A0A0D9RX68 – PC4 domain-containing protein, Chlorocebus sabaeus

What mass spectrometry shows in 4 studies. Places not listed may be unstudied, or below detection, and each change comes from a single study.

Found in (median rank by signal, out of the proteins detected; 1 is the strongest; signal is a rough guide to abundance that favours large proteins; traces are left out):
• COS-7 cells	#350 of 7900 (1 study)
• Vero E6 cells (Chlorocebus sabaeus with Severe acute respiratory syndrome coronavirus 2)	#320 of 4400 (3 studies, 160 to 2400)
• Vero E6 cells	#1100 of 5100 (2 studies, 150 to 2100)